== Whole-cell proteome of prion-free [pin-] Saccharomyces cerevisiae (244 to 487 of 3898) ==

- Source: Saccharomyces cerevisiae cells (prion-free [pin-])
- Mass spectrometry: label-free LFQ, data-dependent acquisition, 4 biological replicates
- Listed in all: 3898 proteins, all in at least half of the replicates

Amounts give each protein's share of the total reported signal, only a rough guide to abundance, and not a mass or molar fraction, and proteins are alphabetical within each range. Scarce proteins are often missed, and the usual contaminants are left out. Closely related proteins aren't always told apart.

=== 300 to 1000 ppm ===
gene_name	protein_id	description
ABP1	P15891	Actin-binding protein
ACB1	P31787	Acyl-CoA-binding protein
ACO2	P39533	Homocitrate dehydratase, mitochondrial
ADE12	P80210	Adenylosuccinate synthetase
ADE13	Q05911	Adenylosuccinate lyase
ADE16	P54113	Bifunctional purine biosynthesis protein ADE16
ADH3	P07246	Alcohol dehydrogenase 3, mitochondrial
ALD4	P46367	Potassium-activated aldehyde dehydrogenase, mitochondrial
ALD5	P40047	Aldehyde dehydrogenase 5, mitochondrial
APA1	P16550	Protein APA1
APE2	P32454	Aminopeptidase 2, mitochondrial
APE3	P37302	Aminopeptidase Y
ARA1	P38115	D-arabinose dehydrogenase [NAD(P)+] heavy chain
ARB1	P40024	ABC transporter ATP-binding protein ARB1
ARF1	P11076	ADP-ribosylation factor 1
ARO2	P28777	Chorismate synthase ARO2
ARO3	P14843	Phospho-2-dehydro-3-deoxyheptonate aldolase, phenylalanine-inhibited
ARP2	P32381	Actin-related protein 2
ARX1	Q03862	Probable metalloprotease ARX1
CAR1	P00812	Arginase
CBF5	P33322	H/ACA ribonucleoprotein complex subunit CBF5
CBR1	P38626	NADH-cytochrome b5 reductase 1
CCT2	P39076	T-complex protein 1 subunit beta
CCT5	P40413	T-complex protein 1 subunit epsilon
CCT6	P39079	T-complex protein 1 subunit zeta
CCT7	P42943	T-complex protein 1 subunit eta
CCT8	P47079	T-complex protein 1 subunit theta
CDC33	P07260	Eukaryotic translation initiation factor 4E
CDC37	P06101	Hsp90 co-chaperone Cdc37
CDS1	P38221	Phosphatidate cytidylyltransferase
CMD1	P06787	Calmodulin
COF1	Q03048	Cofilin
COP1	P53622	Coatomer subunit alpha
COR1	P07256	Cytochrome b-c1 complex subunit 1, mitochondrial
CPR6	P53691	Peptidyl-prolyl cis-trans isomerase CPR6
CRM1	P30822	Exportin-1
CRN1	Q06440	Coronin-like protein
DAK1	P54838	Dihydroxyacetone kinase 1
DBP2	P24783	ATP-dependent RNA helicase DBP2
DHH1	P39517	ATP-dependent RNA helicase DHH1
DPM1	P14020	Dolichol-phosphate mannosyltransferase
DYS1	P38791	Deoxyhypusine synthase
ECM33	P38248	Cell wall protein ECM33
EDE1	P34216	EH domain-containing and endocytosis protein 1
EGD1	Q02642	Nascent polypeptide-associated complex subunit beta-1
EGD2	P38879	Nascent polypeptide-associated complex subunit alpha
EIS1	Q05050	Eisosome protein 1
ERG11	P10614	Lanosterol 14-alpha demethylase CYP51
ERG27	Q12452	3-keto-steroid reductase ERG27
ERG9	P29704	Squalene synthase ERG9
FAA1	P30624	Long-chain-fatty-acid--CoA ligase 1
FKS1	P38631	1,3-beta-glucan synthase component FKS1
FPR3	P38911	Peptidyl-prolyl cis-trans isomerase
FRD1	P32614	Fumarate reductase 1
FSH1	P38777	Family of serine hydrolases 1
FUM1	P08417	Fumarate hydratase, mitochondrial
FUN12	P39730	Eukaryotic translation initiation factor 5B
GCN20	P43535	Protein GCN20
GDI1	P39958	Rab GDP-dissociation inhibitor
GET3	Q12154	ATPase GET3
GFA1	P14742	Glutamine--fructose-6-phosphate aminotransferase [isomerizing]
GLC7	P32598	Serine/threonine-protein phosphatase PP1-2
GLN1	P32288	Glutamine synthetase
GLR1	P41921	Glutathione reductase
GLT1	Q12680	Glutamate synthase [NADH]
GPD1	Q00055	Glycerol-3-phosphate dehydrogenase [NAD(+)] 1
GPD2	P41911	Glycerol-3-phosphate dehydrogenase [NAD(+)] 2, mitochondrial
GUK1	P15454	Guanylate kinase
GVP36	P40531	Protein GVP36
HIS1	P00498	ATP phosphoribosyltransferase
HIS4	P00815	Histidine biosynthesis trifunctional protein
HSP10	P38910	10 kDa heat shock protein, mitochondrial
HSP150	P32478	Cell wall mannoprotein HSP150
HSP82	P02829	ATP-dependent molecular chaperone HSP82
HTS1	P07263	Histidine--tRNA ligase, mitochondrial
HXK1	P04806	Hexokinase-1
HXT2	P23585	High-affinity glucose transporter HXT2
IDH1	P28834	Isocitrate dehydrogenase [NAD] subunit 1, mitochondrial
IDH2	P28241	Isocitrate dehydrogenase [NAD] subunit 2, mitochondrial
ILV1	P00927	Threonine dehydratase, mitochondrial
ILV6	P25605	Acetolactate synthase small subunit, mitochondrial
IMD3	P50095	Inosine-5'-monophosphate dehydrogenase 3
KAP95	Q06142	Importin subunit beta-1
KES1	P35844	Oxysterol-binding protein homolog 4
KGD1	P20967	2-oxoglutarate dehydrogenase, mitochondrial
KKQ8	P36004	Probable serine/threonine-protein kinase KKQ8
LAT1	P12695	Dihydrolipoyllysine-residue acetyltransferase component of pyruvate dehydrogenase complex, mitochondrial
LPD1	P09624	Dihydrolipoyl dehydrogenase, mitochondrial
LSC1	P53598	Succinate--CoA ligase [ADP-forming] subunit alpha, mitochondrial
LSP1	Q12230	Sphingolipid long chain base-responsive protein LSP1
LYS1	P38998	Saccharopine dehydrogenase [NAD(+), L-lysine-forming]
LYS4	P49367	Homoaconitase, mitochondrial
MDH1	P17505	Malate dehydrogenase, mitochondrial
MDH3	P32419	Malate dehydrogenase, peroxisomal
MDN1	Q12019	Midasin
MIR1	P23641	Mitochondrial phosphate carrier protein
MIS1	P09440	C-1-tetrahydrofolate synthase, mitochondrial
MLC1	P53141	Myosin light chain 1
MMF1	P40185	Protein MMF1, mitochondrial
MRH1	Q12117	Protein MRH1
MVD1	P32377	Diphosphomevalonate decarboxylase
MYO2	P19524	Myosin-2
NCE103	P53615	Carbonic anhydrase
NCL1	P38205	Multisite-specific tRNA:(cytosine-C(5))-methyltransferase
NCP1	P16603	NADPH--cytochrome P450 reductase
NDE1	P40215	External NADH-ubiquinone oxidoreductase 1, mitochondrial
NOP2	P40991	25S rRNA (cytosine(2870)-C(5))-methyltransferase
NPL3	Q01560	Serine/arginine (SR)-type shuttling mRNA binding protein NPL3
NSP1	P14907	Nucleoporin NSP1
NSR1	P27476	Nuclear localization sequence-binding protein
NTF2	P33331	Nuclear transport factor 2
NUG1	P40010	Nuclear GTP-binding protein NUG1
NUM1	Q00402	Nuclear migration protein NUM1
OAC1	P32332	Mitochondrial oxaloacetate transport protein
OLE1	P21147	Acyl-CoA desaturase 1
PAA1	Q12447	Polyamine N-acetyltransferase 1
PDA1	P16387	Pyruvate dehydrogenase E1 component subunit alpha, mitochondrial
PDB1	P32473	Pyruvate dehydrogenase E1 component subunit beta, mitochondrial
PDR5	P33302	Pleiotropic ABC efflux transporter of multiple drugs
PEP4	P07267	Saccharopepsin
PFY1	P07274	Profilin
PHO84	P25297	Inorganic phosphate transporter PHO84
PHO88	P38264	SRP-independent targeting protein 3
PMI40	P29952	Mannose-6-phosphate isomerase
PNC1	P53184	Nicotinamidase
POL30	P15873	Proliferating cell nuclear antigen
PRO2	P54885	Gamma-glutamyl phosphate reductase
PRO3	P32263	Pyrroline-5-carboxylate reductase
PRP43	P53131	Pre-mRNA-splicing factor ATP-dependent RNA helicase PRP43
PRS3	P38689	Ribose-phosphate pyrophosphokinase 3
PRS5	Q12265	Ribose-phosphate pyrophosphokinase 5
PRT1	P06103	Eukaryotic translation initiation factor 3 subunit B
PST2	Q12335	Protoplast secreted protein 2
PUP2	P32379	Proteasome subunit alpha type-5
PYC1	P11154	Pyruvate carboxylase 1
PYP1	P53981	Polyol phosphate phosphatase PYP1
QCR2	P07257	Cytochrome b-c1 complex subunit 2, mitochondrial
RBG1	P39729	Ribosome-interacting GTPase 1
RIB4	P50861	6,7-dimethyl-8-ribityllumazine synthase
RLI1	Q03195	Translation initiation factor RLI1
RNA1	P11745	Ran GTPase-activating protein 1
RNR1	P21524	Ribonucleoside-diphosphate reductase large chain 1
RNR2	P09938	Ribonucleoside-diphosphate reductase small chain 1
RPA135	P22138	DNA-directed RNA polymerase I subunit RPA135
RPA190	P10964	DNA-directed RNA polymerase I subunit RPA190
RPB2	P08518	DNA-directed RNA polymerase II subunit RPB2
RPC40	P07703	DNA-directed RNA polymerases I and III subunit RPAC1
RPL16A	P26784	Large ribosomal subunit protein uL13A
RPL25	P04456	Large ribosomal subunit protein uL23
RPL36A	P05745	Large ribosomal subunit protein eL36A
RPL37A	P49166	Large ribosomal subunit protein eL37A
RPL38	P49167	Large ribosomal subunit protein eL38
RPL42B/RPL42A	P0CX28	Large ribosomal subunit protein eL42B
RPL43B/RPL43A	P0CX26	Large ribosomal subunit protein eL43B
RPL6A	Q02326	Large ribosomal subunit protein eL6A
RPL8A	P17076	Large ribosomal subunit protein eL8A
RPN1	P38764	26S proteasome regulatory subunit RPN1
RPN2	P32565	26S proteasome regulatory subunit RPN2
RPO21	P04050	DNA-directed RNA polymerase II subunit RPB1
RPS10A/RPS10B	Q08745	Small ribosomal subunit protein eS10A
RPS13	P05756	Small ribosomal subunit protein uS15
RPS15	Q01855	Small ribosomal subunit protein uS19
RPS1A	P33442	Small ribosomal subunit protein eS1A
RPS25A/RPS25B	Q3E792	Small ribosomal subunit protein eS25A
RPS26A	P39938	Small ribosomal subunit protein eS26A
RPS29A	P41057	Small ribosomal subunit protein uS14A
RPS29B	P41058	Small ribosomal subunit protein uS14B
RPS8B/RPS8A	P0CX40	Small ribosomal subunit protein eS8B
RPT1	P33299	26S proteasome regulatory subunit 7 homolog
RPT6	Q01939	26S proteasome regulatory subunit 8 homolog
RRP12	Q12754	Ribosomal RNA-processing protein 12
RVB1	Q03940	RuvB-like protein 1
SAC1	P32368	Phosphatidylinositol-3-phosphatase SAC1
SAC6	P32599	Fimbrin
SAM4	Q08985	Homocysteine S-methyltransferase 2
SAR1	P20606	Small COPII coat GTPase SAR1
SBP1	P10080	Single-stranded nucleic acid-binding protein
SCL1	P21243	Proteasome subunit alpha type-1
SCS2	P40075	Vesicle-associated membrane protein-associated protein SCS2
SEC13	Q04491	Protein transport protein SEC13
SEC14	P24280	SEC14 cytosolic factor
SEC21	P32074	Coatomer subunit gamma
SEC23	P15303	Protein transport protein SEC23
SEC24	P40482	Protein transport protein SEC24
SEC26	P41810	Coatomer subunit beta
SEC27	P41811	Coatomer subunit beta'
SEC7	P11075	ADP-ribosylation factor guanine nucleotide-exchange factor SEC7
SER1	P33330	Phosphoserine aminotransferase
SGT2	Q12118	Small glutamine-rich tetratricopeptide repeat-containing protein 2
SNU13	P39990	13 kDa ribonucleoprotein-associated protein
SNZ1	Q03148	Pyridoxal 5'-phosphate synthase subunit SNZ1
SPF1	P39986	Endoplasmic reticulum transmembrane helix translocase
SPT16	P32558	FACT complex subunit SPT16
SRO9	P25567	RNA-binding protein SRO9
SRP1	Q02821	Importin subunit alpha
SRV2	P17555	Adenylyl cyclase-associated protein
SSH1	P38353	Sec sixty-one protein homolog
SUI1	P32911	Eukaryotic translation initiation factor eIF-1
SUI2	P20459	Eukaryotic translation initiation factor 2 subunit alpha
SUI3	P09064	Eukaryotic translation initiation factor 2 subunit beta
SUP35	P05453	Eukaryotic peptide chain release factor GTP-binding subunit
SUP45	P12385	Eukaryotic peptide chain release factor subunit 1
TCB3	Q03640	Tricalbin-3
TCP1	P12612	T-complex protein 1 subunit alpha
TDH2	P00358	Glyceraldehyde-3-phosphate dehydrogenase 2
THR1	P17423	Homoserine kinase
TIF11	P38912	Eukaryotic translation initiation factor 1A
TIF3	P34167	Eukaryotic translation initiation factor 4B
TIF34	P40217	Eukaryotic translation initiation factor 3 subunit I
TIF4631	P39935	Eukaryotic initiation factor 4F subunit p150
TIF5	P38431	Eukaryotic translation initiation factor 5
TMA19	P35691	Translationally-controlled tumor protein homolog
TOM40	P23644	Mitochondrial import receptor subunit TOM40
TOM70	P07213	Mitochondrial import receptor subunit TOM70
TPD3	P31383	Protein phosphatase PP2A regulatory subunit A
TPM1	P17536	Tropomyosin-1
TRP2	P00899	Anthranilate synthase component 1
TRP3	P00937	Multifunctional tryptophan biosynthesis protein
TUB1	P09733	Tubulin alpha-1 chain
TUB2	P02557	Tubulin beta chain
TUF1	P02992	Elongation factor Tu, mitochondrial
TYS1	P36421	Tyrosine--tRNA ligase, cytoplasmic
URA1	P28272	Dihydroorotate dehydrogenase (fumarate)
URA5	P13298	Orotate phosphoribosyltransferase 1
URA7	P28274	CTP synthase 1
UTP10	P42945	U3 small nucleolar RNA-associated protein 10
UTP9	P38882	U3 small nucleolar RNA-associated protein 9
VMA5	P31412	V-type proton ATPase subunit C
VMA6	P32366	V-type proton ATPase subunit d
VPH1	P32563	V-type proton ATPase subunit a, vacuolar isoform
VPS13	Q07878	Intermembrane lipid transfer protein VPS13
VTC3	Q02725	Vacuolar transporter chaperone 3 complex subunit 3
VTC4	P47075	Vacuolar transporter chaperone complex subunit 4
WRS1	Q12109	Tryptophan--tRNA ligase, cytoplasmic
WTM1	Q12363	Transcriptional modulator WTM1
XRN1	P22147	5'-3' exoribonuclease 1
YMR099C	Q03161	Glucose-6-phosphate 1-epimerase
YMR226C	Q05016	NADP-dependent 3-hydroxy acid dehydrogenase
YNL134C	P53912	Uncharacterized protein YNL134C
YNL247W	P53852	Cysteine--tRNA ligase
YPL225W	Q08971	Protein PBDC1 homolog
YPR1	Q12458	Aldehyde reductase YPR1
YRA1	Q12159	RNA annealing protein YRA1
ZWF1	P11412	Glucose-6-phosphate 1-dehydrogenase